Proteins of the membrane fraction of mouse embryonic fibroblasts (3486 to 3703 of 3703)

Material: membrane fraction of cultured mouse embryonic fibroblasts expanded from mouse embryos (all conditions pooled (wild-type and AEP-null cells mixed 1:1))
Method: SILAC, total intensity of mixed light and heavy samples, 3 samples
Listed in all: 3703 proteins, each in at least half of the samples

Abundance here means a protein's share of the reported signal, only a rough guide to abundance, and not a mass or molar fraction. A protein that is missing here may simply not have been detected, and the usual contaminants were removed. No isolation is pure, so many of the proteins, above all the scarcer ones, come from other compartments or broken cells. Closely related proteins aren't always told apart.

Gene,Accession,Protein,Abundance (ppm),Detected in
Rnf7,Q9WTZ1,RING-box protein 2,1.4,2/3
Jpt1,P97825,Jupiter microtubule associated homolog 1,1.4,2/3
Ptcd2,Q8R3K3,"Pentatricopeptide repeat-containing protein 2, mitochondrial",1.4,2/3
Nxf1,Q99JX7,Nuclear RNA export factor 1,1.4,2/3
Naaa,Q9D7V9,N-acylethanolamine-hydrolyzing acid amidase,1.4,3/3
Aif1l,Q9EQX4,Allograft inflammatory factor 1-like,1.4,3/3
Ca8,P28651,Carbonic anhydrase-related protein,1.4,2/3
Pgpep1,Q9ESW8,Pyroglutamyl-peptidase 1,1.4,3/3
Glrx2,Q923X4,"Glutaredoxin-2, mitochondrial",1.4,3/3
Smim26,Q3V460,"Gene model 561, (NCBI)",1.4,3/3
Coq5,Q9CXI0,"2-methoxy-6-polyprenyl-1,4-benzoquinol methylase, mitochondrial",1.4,3/3
Trappc2,Q9CQP2,Trafficking protein particle complex subunit 2,1.3,2/3
Hspbp1,Q99P31,Hsp70-binding protein 1,1.3,2/3
Megf8,P60882,Multiple epidermal growth factor-like domains protein 8,1.3,3/3
Cdc42se1,Q8BHL7,CDC42 small effector protein 1,1.3,3/3
Csf1,P07141,Macrophage colony-stimulating factor 1,1.3,2/3
Ascc1,Q9D8Z1,Activating signal cointegrator 1 complex subunit 1,1.3,2/3
Dcun1d5,Q9CXV9,DCN1-like protein 5,1.3,2/3
Dmac2l,Q9CRA7,"ATP synthase subunit s, mitochondrial",1.3,3/3
Zswim8,Q3UHH1,Zinc finger SWIM domain-containing protein 8,1.3,3/3
Dhrs13,Q5SS80,Dehydrogenase/reductase SDR family member 13,1.3,2/3
Utp25,Q8BTT6,U3 small nucleolar RNA-associated protein 25 homolog,1.3,2/3
Lsm14a,Q8K2F8,Protein LSM14 homolog A,1.3,2/3
Znf330,Q922H9,Zinc finger protein 330,1.3,2/3
Yipf6,Q8BR70,Protein YIPF6,1.3,2/3
Pdcd2l,Q8C5N5,Programmed cell death protein 2-like,1.3,2/3
D17h6s53e,Q9Z1R4,Uncharacterized protein C6orf47 homolog,1.2,2/3
Cox7c,P17665,"Cytochrome c oxidase subunit 7C, mitochondrial",1.2,2/3
Stx2,Q00262,Syntaxin-2,1.2,3/3
Uxs1,Q91XL3,UDP-glucuronic acid decarboxylase 1,1.2,2/3
Man1a1,P45700,"Mannosyl-oligosaccharide 1,2-alpha-mannosidase IA",1.2,2/3
Mapkap1,Q8BKH7,Target of rapamycin complex 2 subunit MAPKAP1,1.2,2/3
RO60,O08848,RNA-binding protein Ro60,1.2,2/3
Tnfrsf23,Q9ER63,Tumor necrosis factor receptor superfamily member 23,1.2,3/3
Tmem50b,Q9D1X9,Transmembrane protein 50B,1.2,3/3
Mt-Cyb,P00158,Cytochrome b,1.2,2/3
Cibar1,Q8BP22,CBY1-interacting BAR domain-containing protein 1,1.2,3/3
Tbce,Q8CIV8,Tubulin-specific chaperone E,1.2,2/3
Ptgr2,Q8VDQ1,Prostaglandin reductase 2,1.2,2/3
Atox1,O08997,Copper transport protein ATOX1,1.2,2/3
Polr1d,P97304,DNA-directed RNA polymerases I and III subunit RPAC2,1.2,2/3
Ube3c,Q80U95,Ubiquitin-protein ligase E3C,1.2,2/3
Pptc7,Q6NVE9,Protein phosphatase PTC7 homolog,1.2,2/3
Kif3b,Q61771,Kinesin-like protein KIF3B,1.2,2/3
Wbp11,Q923D5,WW domain-binding protein 11,1.2,2/3
Glrx,Q9QUH0,Glutaredoxin-1,1.1,3/3
Atp6v1f,Q9D1K2,V-type proton ATPase subunit F,1.1,2/3
Q8VE95,Q8VE95,UPF0598 protein C8orf82 homolog,1.1,3/3
Rnase4,Q9JJH1,Ribonuclease 4,1.1,2/3
Lsm7,Q9CQQ8,U6 snRNA-associated Sm-like protein LSm7,1.1,3/3
Golga4,Q91VW5,Golgin subfamily A member 4,1.1,2/3
Rab5if,Q9CQT9,GEL complex subunit OPTI,1.1,2/3
Ncaph,Q8C156,Condensin complex subunit 2,1.1,2/3
Pelo,Q80X73,Protein pelota homolog,1.1,3/3
Ppil3,Q9D6L8,Peptidyl-prolyl cis-trans isomerase-like 3,1.1,2/3
Rad23a,P54726,UV excision repair protein RAD23 homolog A,1.1,2/3
Vps51,Q3UVL4,Vacuolar protein sorting-associated protein 51 homolog,1.1,2/3
Zfyve1,Q810J8,Zinc finger FYVE domain-containing protein 1,1.1,2/3
Tppp3,Q9CRB6,Tubulin polymerization-promoting protein family member 3,1.1,2/3
Fdx2,Q9CPW2,"Ferredoxin-2, mitochondrial",1.1,3/3
Fmnl3,Q6ZPF4,Formin-like protein 3,1.1,3/3
Ift25,Q9D6H2,Intraflagellar transport protein 25 homolog,1.1,2/3
Irf3,P70671,Interferon regulatory factor 3,1.1,2/3
Slc16a1,P53986,Monocarboxylate transporter 1,1.1,3/3
Smim20,D3Z7Q2,Small integral membrane protein 20,1.1,2/3
Phpt1,Q9DAK9,14 kDa phosphohistidine phosphatase,1.1,3/3
Mrm3,Q5ND52,"rRNA methyltransferase 3, mitochondrial",1.1,2/3
Nipa1,Q8BHK1,Magnesium transporter NIPA1,1.1,2/3
Dhps,Q3TXU5,Deoxyhypusine synthase,1.1,2/3
Gfer,P56213,FAD-linked sulfhydryl oxidase ALR,1,2/3
Fabp4,P04117,"Fatty acid-binding protein, adipocyte",1,3/3
Cpped1,Q8BFS6,Serine/threonine-protein phosphatase CPPED1,1,2/3
Ubr1,O70481,E3 ubiquitin-protein ligase UBR1,1,2/3
Sec22a,Q8BH47,Vesicle-trafficking protein SEC22a,1,2/3
Rbm7,Q9CQT2,RNA-binding protein 7,1,2/3
Ebag9,Q9D0V7,Receptor-binding cancer antigen expressed on SiSo cells,1,2/3
Znf593,Q9DB42,Zinc finger protein 593,1,2/3
Sdr39u1,Q5M8N4,Epimerase family protein SDR39U1,1,2/3
Pla2g12a,Q9EPR2,Group XIIA secretory phospholipase A2,1,3/3
Polr2l,P62876,"DNA-directed RNA polymerases I, II, and III subunit RPABC5",1,2/3
Psmg4,P0C7N9,Proteasome assembly chaperone 4,1,3/3
Ggps1,Q9WTN0,Geranylgeranyl pyrophosphate synthase,1,2/3
Il1rn,P25085,Interleukin-1 receptor antagonist protein,1,3/3
Rab27b,Q99P58,Ras-related protein Rab-27B,0.99,2/3
Uevld,Q3U1V6,Ubiquitin-conjugating enzyme E2 variant 3,0.99,2/3
Ube2e3/Ube2e2,P52483,Ubiquitin-conjugating enzyme E2 E3,0.98,2/3
Nmral1,Q8K2T1,NmrA-like family domain-containing protein 1,0.97,2/3
Dda1,Q9D9Z5,DET1- and DDB1-associated protein 1,0.97,3/3
Saraf,Q8R3Q0,Store-operated calcium entry-associated regulatory factor,0.96,2/3
Nosip,Q9D6T0,Nitric oxide synthase-interacting protein,0.96,2/3
Ube2f,Q9CY34,NEDD8-conjugating enzyme UBE2F,0.96,2/3
Natd1,Q9DBW3,Protein NATD1,0.96,2/3
Ncdn,Q9Z0E0,Neurochondrin,0.95,2/3
Bloc1s6,Q9R0C0,Biogenesis of lysosome-related organelles complex 1 subunit 6,0.95,2/3
Gtf2a2,Q80ZM7,Transcription initiation factor IIA subunit 2,0.94,3/3
Ppie,Q9QZH3,Peptidyl-prolyl cis-trans isomerase E,0.94,2/3
Exosc1,Q9DAA6,Exosome complex component CSL4,0.94,2/3
Cmtm3,Q99LJ5,CKLF-like MARVEL transmembrane domain-containing protein 3,0.94,2/3
Ypel5,P62700,Protein yippee-like 5,0.93,2/3
Qpctl,Q8BH73,Glutaminyl-peptide cyclotransferase-like protein,0.93,3/3
Ptbp2,Q91Z31,Polypyrimidine tract-binding protein 2,0.91,2/3
Coa6,Q8BGD8,Cytochrome c oxidase assembly factor 6 homolog,0.91,3/3
Hypk,Q9CR41,Huntingtin-interacting protein K,0.9,2/3
Vps50,Q8CI71,Syndetin,0.9,2/3
Bud23,Q9CY21,18S rRNA (guanine-N(7))-methyltransferase,0.9,2/3
Zc3hc1,Q80YV2,Zinc finger C3HC-type protein 1,0.9,2/3
Lars2,Q8VDC0,"Probable leucine--tRNA ligase, mitochondrial",0.9,2/3
Rtl8b,Q9D1F0,CAAX box 1 homolog A (Human),0.9,2/3
Prkg1,P0C605,cGMP-dependent protein kinase 1,0.9,2/3
Lsm3,P62311,U6 snRNA-associated Sm-like protein LSm3,0.9,3/3
2410002F23Rik,Q3TE80,RIKEN cDNA 2410002F23 gene,0.89,2/3
Cav2,Q9WVC3,Caveolin-2,0.89,2/3
Atp13a3,Q5XF89,Polyamine-transporting ATPase 13A3,0.89,2/3
Znf706,Q9D115,Zinc finger protein 706,0.88,3/3
Raph1,G5E867,Ras association (RalGDS/AF-6) and pleckstrin homology domains 1,0.87,2/3
Fbxo6,Q9QZN4,F-box only protein 6,0.87,2/3
Fadd,Q61160,FAS-associated death domain protein,0.86,3/3
Ociad2,Q9D8W7,OCIA domain-containing protein 2,0.86,2/3
Tax1bp1,Q3UKC1,Tax1-binding protein 1 homolog,0.86,2/3
Abhd6,Q8R2Y0,Monoacylglycerol lipase ABHD6,0.85,2/3
Pir,Q9D711,Pirin,0.85,2/3
Hacd2,Q9D3B1,Very-long-chain (3R)-3-hydroxyacyl-CoA dehydratase 2,0.85,2/3
Desi2,Q9D291,Deubiquitinase DESI2,0.84,2/3
Magi1,Q6RHR9,"Membrane-associated guanylate kinase, WW and PDZ domain-containing protein 1",0.83,2/3
Armc6,Q8BNU0,Armadillo repeat-containing protein 6,0.81,2/3
Acyp2,P56375,Acylphosphatase-2,0.79,2/3
Rab39b,Q8BHC1,Ras-related protein Rab-39B,0.79,3/3
Cuta,Q9CQ89,Protein CutA,0.79,2/3
Fam210b,Q9D8B6,"Protein FAM210B, mitochondrial",0.78,3/3
Mrpl42,Q9CPV3,Large ribosomal subunit protein mL42,0.78,2/3
Hemk2,Q6SKR2,Methyltransferase HEMK2,0.78,3/3
Slc39a1,Q9QZ03,Zinc transporter ZIP1,0.77,3/3
Mthfs,Q9D110,5-formyltetrahydrofolate cyclo-ligase,0.76,3/3
Arhgef17,Q80U35,Rho guanine nucleotide exchange factor 17,0.76,2/3
Eef1akmt1,Q9CY45,EEF1A lysine methyltransferase 1,0.76,2/3
Sdhaf3,Q8BQU3,"Succinate dehydrogenase assembly factor 3, mitochondrial",0.75,3/3
Tpcn2,Q8BWC0,Two pore channel protein 2,0.75,2/3
Cirbp,P60824,Cold-inducible RNA-binding protein,0.75,3/3
Mtif3,Q9CZD5,"Translation initiation factor IF-3, mitochondrial",0.75,2/3
Exd2,Q8VEG4,Exonuclease 3'-5' domain-containing protein 2,0.74,2/3
Nat10,Q8K224,RNA cytidine acetyltransferase,0.73,3/3
Tma16,Q9CR02,Translation machinery-associated protein 16,0.72,2/3
Cd302,Q9DCG2,CD302 antigen,0.71,2/3
Cox14,Q8BH51,Cytochrome c oxidase assembly protein COX14,0.71,2/3
Polr2d,Q9D7M8,DNA-directed RNA polymerase II subunit RPB4,0.7,2/3
Sf3b5,Q923D4,Splicing factor 3B subunit 5,0.7,3/3
Dennd5b/Dennd5a,A2RSQ0,DENN domain-containing protein 5B,0.7,2/3
Sspn,Q62147,Sarcospan,0.69,2/3
Mfsd10,Q9D2V8,Major facilitator superfamily domain-containing protein 10,0.69,2/3
Ube2a,Q9Z255,Ubiquitin-conjugating enzyme E2 A,0.69,2/3
Uxt,Q9WTZ0,Protein UXT,0.69,3/3
Arhgef28,P97433,Rho guanine nucleotide exchange factor 28,0.69,2/3
Klhl22,Q99JN2,Kelch-like protein 22,0.68,3/3
Kalrn,A2CG49,Kalirin,0.68,2/3
Herc4,Q6PAV2,Probable E3 ubiquitin-protein ligase HERC4,0.68,2/3
Rtn4ip1,Q924D0,"NAD(P)H oxidoreductase RTN4IP1, mitochondrial",0.68,2/3
Methig1,Q76I26,Methyltransferase hypoxia inducible domain containing 1,0.68,2/3
Akt1s1,Q9D1F4,Proline-rich AKT1 substrate 1,0.68,2/3
Ptn,P63089,Pleiotrophin,0.68,2/3
Bloc1s5,Q8R015,Biogenesis of lysosome-related organelles complex 1 subunit 5,0.67,2/3
Ankrd13a,Q80UP5,Ankyrin repeat domain-containing protein 13A,0.67,2/3
Ampd3,O08739,AMP deaminase 3,0.65,2/3
Trim56,Q80VI1,E3 ubiquitin-protein ligase TRIM56,0.65,2/3
Mkln1,O89050,Muskelin,0.65,2/3
Alad,P10518,Delta-aminolevulinic acid dehydratase,0.65,2/3
Polr2j,O08740,DNA-directed RNA polymerase II subunit RPB11,0.64,2/3
Timp3,P39876,Metalloproteinase inhibitor 3,0.64,2/3
Smim7,Q5RKS2,Small integral membrane protein 7,0.63,2/3
Zcchc24,B2RVL6,Zinc finger CCHC domain-containing protein 24,0.63,2/3
Smim14,Q91VT8,Small integral membrane protein 14,0.63,2/3
Rimoc1,Q8BR90,RAB7A-interacting MON1-CCZ1 complex subunit 1,0.63,2/3
Hacl1,Q9QXE0,2-hydroxyacyl-CoA lyase 1,0.63,2/3
Gemin7,Q9CWY4,Gem-associated protein 7,0.62,2/3
Ubtd1,Q91WB7,Ubiquitin domain-containing protein 1,0.62,2/3
Nxt1/Nxt2,Q9QZV9,NTF2-related export protein 1,0.61,3/3
Eif1b,Q9CXU9,Eukaryotic translation initiation factor 1b,0.6,3/3
Mettl26,Q9DCS2,Methyltransferase-like 26,0.6,3/3
Myd88,P22366,Myeloid differentiation primary response protein MyD88,0.59,2/3
Bpgm,P15327,Bisphosphoglycerate mutase,0.59,2/3
Pdf,S4R2K0,"Peptide deformylase, mitochondrial",0.58,3/3
Polr2k,Q63871,"DNA-directed RNA polymerases I, II, and III subunit RPABC4",0.58,3/3
Isoc2b,Q9DCC7,Isochorismatase domain-containing protein 2B,0.58,3/3
Bid,P70444,BH3-interacting domain death agonist,0.56,2/3
Ppp1r14a,Q91VC7,Protein phosphatase 1 regulatory subunit 14A,0.55,2/3
Ift20,Q61025,Intraflagellar transport protein 20 homolog,0.54,2/3
Chchd7,Q8K2Q5,Coiled-coil-helix-coiled-coil-helix domain-containing protein 7,0.54,3/3
Fxn,O35943,"Frataxin, mitochondrial",0.53,3/3
Timm8b,P62077,Mitochondrial import inner membrane translocase subunit Tim8 B,0.52,2/3
Pet100,P0DJE0,"Protein PET100 homolog, mitochondrial",0.51,2/3
Isca2,Q9DCB8,"Iron-sulfur cluster assembly 2 homolog, mitochondrial",0.51,2/3
Upk1b,Q9Z2C6,Uroplakin-1b,0.5,2/3
Coq7,P97478,"NADPH-dependent 3-demethoxyubiquinone 3-hydroxylase, mitochondrial",0.49,2/3
Bltp3b,A2RSJ4,Bridge-like lipid transfer protein family member 3B,0.48,2/3
Dock6,Q8VDR9,Dedicator of cytokinesis protein 6,0.47,2/3
Tmem127,Q8BGP5,Transmembrane protein 127,0.47,2/3
Alkbh3,Q8K1E6,Alpha-ketoglutarate-dependent dioxygenase alkB homolog 3,0.47,2/3
Fut8,Q9WTS2,"Alpha-(1,6)-fucosyltransferase",0.46,2/3
Ttyh3,Q6P5F7,Protein tweety homolog 3,0.46,2/3
Cdkn2aipnl,Q9D211,CDKN2AIP N-terminal-like protein,0.46,2/3
Ift27,Q9D0P8,Intraflagellar transport protein 27 homolog,0.46,2/3
Polr2i,P60898,DNA-directed RNA polymerase II subunit RPB9,0.45,2/3
Trappc13,Q3TIR1,Trafficking protein particle complex subunit 13,0.42,2/3
Slc66a3,Q8C6U2,Solute carrier family 66 member 3,0.42,2/3
Rabif,Q91X96,Guanine nucleotide exchange factor MSS4,0.42,2/3
Rfc3,Q8R323,Replication factor C subunit 3,0.41,2/3
Cdk9,Q99J95,Cyclin-dependent kinase 9,0.39,2/3
Unc119,Q9Z2R6,Protein unc-119 homolog A,0.38,2/3
Chtop,Q9CY57,Chromatin target of PRMT1 protein,0.36,2/3
Pnpla6,Q3TRM4,Patatin-like phospholipase domain-containing protein 6,0.35,2/3
Gstk1,Q9DCM2,Glutathione S-transferase kappa 1,0.35,2/3
Nt5c3a,Q9D020,Cytosolic 5'-nucleotidase 3A,0.34,2/3
Morf4l2,Q9R0Q4,Mortality factor 4-like protein 2,0.33,2/3
H2ax,P27661,Histone H2AX,0.3,2/3
Ninj1,O70131,Ninjurin-1,0.28,2/3
Rnaseh2c,Q9CQ18,Ribonuclease H2 subunit C,0.28,2/3
Cby1,Q9D1C2,Protein chibby homolog 1,0.24,2/3
Ptp4a1,Q63739,Protein tyrosine phosphatase type IVA 1,0.23,2/3
Sh3bgrl2,Q8BG73,SH3 domain-binding glutamic acid-rich-like protein 2,0.23,2/3